Title: Proteins labelled by PSMA4-miniTurbo versus miniTurbo alone in human HEK293 cells

PSMA4 is an alpha subunit of the 20S proteasome core. Here it was fused to miniTurbo, a fast promiscuous biotin ligase, and expressed from a tetracycline-inducible locus in Flp-In T-REx HEK293 cells, so that proteins near the proteasome become biotinylated. Biotinylated proteins were captured on streptavidin beads and compared with pull-downs from cells expressing miniTurbo alone, which marks background labelling by a free ligase.

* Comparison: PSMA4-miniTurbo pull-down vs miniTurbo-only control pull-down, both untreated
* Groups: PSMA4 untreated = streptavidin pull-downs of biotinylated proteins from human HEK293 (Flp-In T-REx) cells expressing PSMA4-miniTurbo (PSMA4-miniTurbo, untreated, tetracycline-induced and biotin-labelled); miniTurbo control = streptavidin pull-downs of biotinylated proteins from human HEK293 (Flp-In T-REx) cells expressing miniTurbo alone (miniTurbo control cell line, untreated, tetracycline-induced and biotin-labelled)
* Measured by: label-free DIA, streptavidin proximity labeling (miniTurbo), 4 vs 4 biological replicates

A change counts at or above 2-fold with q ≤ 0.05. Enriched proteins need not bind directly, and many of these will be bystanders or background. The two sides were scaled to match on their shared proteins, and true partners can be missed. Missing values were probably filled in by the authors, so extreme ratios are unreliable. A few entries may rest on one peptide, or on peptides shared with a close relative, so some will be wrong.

Of 5175 proteins compared, 140 were enriched.

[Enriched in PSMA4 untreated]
* PSMG2 – Proteasome assembly chaperone 2 — 43×, 4/4 agree
* PSMA2 – Proteasome subunit alpha type-2 — 35×, 4/4 agree
* PSMG3 – Proteasome assembly chaperone 3 — 35×, 4/4 agree
* PSMA1 – Proteasome subunit alpha type-1 — 33×, 4/4 agree
* PSMB1 – Proteasome subunit beta type-1 — 33×, 4/4 agree
* PSMA4 – Proteasome subunit alpha type-4 — 31×, 4/4 agree
* PSMA3 – Proteasome subunit alpha type-3 — 23×, 4/4 agree
* PSMA5 – Proteasome subunit alpha type-5 — 23×, 4/4 agree
* PSMB6 – Proteasome subunit beta type-6 — 21×, 4/4 agree
* PSMB3 – Proteasome subunit beta type-3 — 18×, 4/4 agree
* PSMG1 – Proteasome assembly chaperone 1 — 15×, 4/4 agree
* PSMB5 – Proteasome subunit beta type-5 — 14×, 4/4 agree
* PSMB2 – Proteasome subunit beta type-2 — 14×, 4/4 agree
* PSMD3 – 26S proteasome non-ATPase regulatory subunit 3 — 14×, 4/4 agree
* PSMB4 – Proteasome subunit beta type-4 — 13×, 4/4 agree
* PSMA7 – Proteasome subunit alpha type-7 — 13×, 4/4 agree
* PSMB7 – Proteasome subunit beta type-7 — 13×, 4/4 agree
* PSMG4 – Proteasome assembly chaperone 4 — 12×, 4/4 agree
* FBXO7 – F-box only protein 7 — 11×, 4/4 agree
* PSMD7 – 26S proteasome non-ATPase regulatory subunit 7 — 10×, 4/4 agree
* PSMD6 – 26S proteasome non-ATPase regulatory subunit 6 — 8.4×, 4/4 agree
* RNF220 – E3 ubiquitin-protein ligase RNF220 — 8.3×, 4/4 agree
* MTIF2 – Translation initiation factor IF-2, mitochondrial — 8.2×, 4/4 agree
* POMP – Proteasome maturation protein — 8.2×, 4/4 agree
* RPL37A – Large ribosomal subunit protein eL43 — 7.7×, 4/4 agree
* PSMD14 – 26S proteasome non-ATPase regulatory subunit 14 — 7.7×, 4/4 agree
* PSME4 – Proteasome activator complex subunit 4 — 7.5×, 4/4 agree
* PSMC4 – 26S proteasome regulatory subunit 6B — 7.3×, 4/4 agree
* RLIG1 – RNA ligase 1 — 7.2×, 4/4 agree
* PSMC2 – 26S proteasome regulatory subunit 7 — 7.2×, 4/4 agree
* SYT16 – Synaptotagmin-16 — 7.2×, 4/4 agree
* PSMD11 – 26S proteasome non-ATPase regulatory subunit 11 — 6.8×, 4/4 agree
* PSMA6 – Proteasome subunit alpha type-6 — 6.7×, 4/4 agree
* PSMD13 – 26S proteasome non-ATPase regulatory subunit 13 — 6.7×, 4/4 agree
* ADRM1 – Proteasomal ubiquitin receptor ADRM1 — 6.6×, 4/4 agree
* PSMD2 – 26S proteasome non-ATPase regulatory subunit 2 — 6×, 4/4 agree
* CASKIN2 – Caskin-2 — 5.9×, 4/4 agree
* PSMC1 – 26S proteasome regulatory subunit 4 — 5.6×, 4/4 agree
* AKIRIN2 – Akirin-2 — 5.6×, 4/4 agree
* PSMD1 – 26S proteasome non-ATPase regulatory subunit 1 — 5.4×, 4/4 agree
* PSMD10 – 26S proteasome non-ATPase regulatory subunit 10 — 5.3×, 4/4 agree
* PSMC6 – 26S proteasome regulatory subunit 10B — 5.2×, 4/4 agree
* PSMC3 – 26S proteasome regulatory subunit 6A — 5.1×, 4/4 agree
* RAB38 – Ras-related protein Rab-38 — 4.9×, 4/4 agree
* PSMD8 – 26S proteasome non-ATPase regulatory subunit 8 — 4.7×, 4/4 agree
* MSL3 – MSL complex subunit 3 — 4.6×, 4/4 agree
* PSMD12 – 26S proteasome non-ATPase regulatory subunit 12 — 4.4×, 4/4 agree
* TYMS – Thymidylate synthase — 4.4×, 4/4 agree
* UBLCP1 – Ubiquitin-like domain-containing CTD phosphatase 1 — 4.4×, 4/4 agree
* PSMD4 – 26S proteasome non-ATPase regulatory subunit 4 — 4.2×, 4/4 agree
* PSMF1 – Proteasome inhibitor PI31 subunit — 4×, 4/4 agree
* CCDC92 – Coiled-coil domain-containing protein 92 — 3.9×, 4/4 agree
* KIAA0753 – Protein moonraker — 3.7×, 4/4 agree
* BACH2 – Transcription regulator protein BACH2 — 3.6×, 4/4 agree
* TET3 – Methylcytosine dioxygenase TET3 — 3.6×, 4/4 agree
* PSME3 – Proteasome activator complex subunit 3 — 3.4×, 4/4 agree
* PAAF1 – Proteasomal ATPase-associated factor 1 — 3.4×, 4/4 agree
* OSER1 – Oxidative stress-responsive serine-rich protein 1 — 3.3×, 4/4 agree
* PCGF3 – Polycomb group RING finger protein 3 — 3.3×, 4/4 agree
* CCDC14 – Coiled-coil domain-containing protein 14 — 3.3×, 4/4 agree
* PSMC5 – 26S proteasome regulatory subunit 8 — 3.2×, 4/4 agree
* DYNLT1 – Dynein light chain Tctex-type 1 — 3.1×, 4/4 agree
* KIAA1217 – Sickle tail protein homolog — 3.1×, 4/4 agree
* CSPP1 – Centrosome and spindle pole-associated protein 1 — 3×, 4/4 agree
* TLE5 – TLE family member 5 — 3×, 4/4 agree
* PLEKHM3 – Pleckstrin homology domain-containing family M member 3 — 3×, 4/4 agree
* FBRS – Probable fibrosin-1 — 3×, 4/4 agree
* TTC31 – Tetratricopeptide repeat protein 31 — 2.9×, 4/4 agree
* USP15 – Ubiquitin carboxyl-terminal hydrolase 15 — 2.8×, 4/4 agree
* CNTROB – Centrobin — 2.8×, 4/4 agree
* ZNF106 – Zinc finger protein 106 — 2.7×, 4/4 agree
* RHOG – Rho-related GTP-binding protein RhoG — 2.7×, 4/4 agree
* BAHCC1 – BAH and coiled-coil domain-containing protein 1 — 2.7×, 4/4 agree
* SUFU – Suppressor of fused homolog — 2.6×, 4/4 agree
* ZNF608 – Zinc finger protein 608 — 2.6×, 4/4 agree
* DLG5 – Disks large homolog 5 — 2.6×, 4/4 agree
* CEP95 – Centrosomal protein of 95 kDa — 2.6×, 4/4 agree
* KIF24 – Kinesin-like protein KIF24 — 2.6×, 4/4 agree
* ATP1B3 – Sodium/potassium-transporting ATPase subunit beta-3 — 2.6×, 4/4 agree
* NUDCD2 – NudC domain-containing protein 2 — 2.6×, 4/4 agree
* FBRSL1 – Fibrosin-1-like protein — 2.6×, 4/4 agree
* MLLT10 – Protein AF-10 — 2.6×, 4/4 agree
* TBL1X – F-box-like/WD repeat-containing protein TBL1X — 2.6×, 4/4 agree
* ZCCHC14 – Zinc finger CCHC domain-containing protein 14 — 2.6×, 4/4 agree
* CEP85L – Centrosomal protein of 85 kDa-like — 2.6×, 4/4 agree
* KCTD20 – BTB/POZ domain-containing protein KCTD20 — 2.5×, 4/4 agree
* PRDM6 – Putative histone-lysine N-methyltransferase PRDM6 — 2.5×, 4/4 agree
* PPP1R13B – Apoptosis-stimulating of p53 protein 1 — 2.5×, 4/4 agree
* PCGF1 – Polycomb group RING finger protein 1 — 2.5×, 4/4 agree
* ARID5B – AT-rich interactive domain-containing protein 5B — 2.5×, 4/4 agree
* ANKRD44 – Serine/threonine-protein phosphatase 6 regulatory ankyrin repeat subunit B — 2.5×, 4/4 agree
* NEDD1 – Protein NEDD1 — 2.4×, 4/4 agree
* ZBTB34 – Zinc finger and BTB domain-containing protein 34 — 2.4×, 4/4 agree
* TNRC18 – Trinucleotide repeat-containing gene 18 protein — 2.4×, 4/4 agree
* KIRREL1 – Kin of IRRE-like protein 1 — 2.4×, 4/4 agree
* LSM1 – U6 snRNA-associated Sm-like protein LSm1 — 2.4×, 4/4 agree
* CCDC138 – Coiled-coil domain-containing protein 138 — 2.3×, 4/4 agree
* AKAP8 – A-kinase anchor protein 8 — 2.3×, 4/4 agree
* CEP131 – Centrosomal protein of 131 kDa — 2.3×, 4/4 agree
* CEP72 – Centrosomal protein of 72 kDa — 2.3×, 4/4 agree
* MAFG – Transcription factor MafG — 2.3×, 4/4 agree
* OFD1 – Centriole and centriolar satellite protein OFD1 — 2.3×, 4/4 agree
* ZEB2 – Zinc finger E-box-binding homeobox 2 — 2.3×, 4/4 agree
* OBI1 – ORC ubiquitin ligase 1 — 2.3×, 4/4 agree
* NDC1 – Nucleoporin NDC1 — 2.3×, 4/4 agree
* ZNF703 – Zinc finger protein 703 — 2.2×, 4/4 agree
* BCL9 – B-cell CLL/lymphoma 9 protein — 2.2×, 4/4 agree
* TMEM201 – Transmembrane protein 201 — 2.2×, 4/4 agree
* IRF2BP1 – Interferon regulatory factor 2-binding protein 1 — 2.2×, 4/4 agree
* SPICE1 – Spindle and centriole-associated protein 1 — 2.2×, 4/4 agree
* MAP7D2 – MAP7 domain-containing protein 2 — 2.2×, 4/4 agree
* C2CD3 – C2 domain-containing protein 3 — 2.2×, 4/4 agree
* NOTCH1 – Neurogenic locus notch homolog protein 1 — 2.2×, 4/4 agree
* GLI3 – Transcriptional activator GLI3 — 2.2×, 4/4 agree
* ARHGAP39 – Rho GTPase-activating protein 39 — 2.2×, 4/4 agree
* EP300 – Histone acetyltransferase p300 — 2.2×, 4/4 agree
* PSME1 – Proteasome activator complex subunit 1 — 2.1×, 4/4 agree
* PBDC1 – Protein PBDC1 — 2.1×, 4/4 agree
* APC – Adenomatous polyposis coli protein — 2.1×, 4/4 agree
* OTUD5 – OTU domain-containing protein 5 — 2.1×, 4/4 agree
* PTGES3 – Prostaglandin E synthase 3 — 2.1×, 4/4 agree
* TNRC6B – Trinucleotide repeat-containing gene 6B protein — 2.1×, 4/4 agree
* PUM2 – Pumilio homolog 2 — 2.1×, 4/4 agree
* KIF7 – Kinesin-like protein KIF7 — 2.1×, 4/4 agree
* SALL1 – Sal-like protein 1 — 2.1×, 4/4 agree
* CEP290 – Centrosomal protein of 290 kDa — 2.1×, 4/4 agree
* AUTS2 – Autism susceptibility gene 2 protein — 2.1×, 4/4 agree
* ZCCHC2 – Zinc finger CCHC domain-containing protein 2 — 2.1×, 4/4 agree
* AMER1 – APC membrane recruitment protein 1 — 2.1×, 4/4 agree
* ALG13 – UDP-N-acetylglucosamine transferase subunit ALG13 — 2.1×, 4/4 agree
* TULP4 – Tubby-related protein 4 — 2×, 4/4 agree
* MED12L – Mediator of RNA polymerase II transcription subunit 12-like protein — 2×, 4/4 agree
* HMG20A – High mobility group protein 20A — 2×, 4/4 agree
* NHS – Actin remodeling regulator NHS — 2×, 4/4 agree
* SPATA24 – Spermatogenesis-associated protein 24 — 2×, 4/4 agree
* PSME3IP1 – PSME3-interacting protein — 2×, 4/4 agree
* PCM1 – Pericentriolar material 1 protein — 2×, 4/4 agree
* PIBF1 – Progesterone-induced-blocking factor 1 — 2×, 4/4 agree
* RUSC2 – AP-4 complex accessory subunit RUSC2 — 2×, 4/4 agree
* BACH1 – Transcription regulator protein BACH1 — 2×, 4/4 agree

The most enriched proteins are 20S core subunits of both alpha and beta rings, together with the assembly chaperones PSMG1–4 and POMP, which shows that the tagged subunit is incorporated into assembling and mature proteasomes. Several 19S regulatory subunits and the activator PSME4 are also enriched, as is the F-box protein FBXO7, a known proteasome-binding protein.